# RPS11 (Ribosomal protein S11) in Equus caballus

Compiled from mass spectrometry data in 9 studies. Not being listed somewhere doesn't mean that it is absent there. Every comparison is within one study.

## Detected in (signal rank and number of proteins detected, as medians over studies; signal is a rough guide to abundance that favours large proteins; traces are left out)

• endometrium  no. 230 of 2000 (1 study)
• articular cartilage  no. 400 of 3000 (1 study)
• dental pulp  no. 280 of 880 (1 study)
• superficial digital flexor tendon  no. 1100 of 4600 (1 study)
• left ventricle  no. 950 of 3600 (2 studies, 790 to 1100)
• yolk sac fluid  no. 430 of 660 (1 study)
• right ventricle  no. 1100 of 4600 (1 study)
• deep digital flexor tendon  no. 1100 of 3900 (1 study)
• common digital extensor tendon  no. 1200 of 3800 (1 study)
• left atrium  no. 1100 of 3100 (3 studies, 1100 to 1400)
• right atrium  no. 1300 of 3900 (2 studies, 1200 to 1300)
• myofibroblasts  no. 1500 of 3200 (1 study)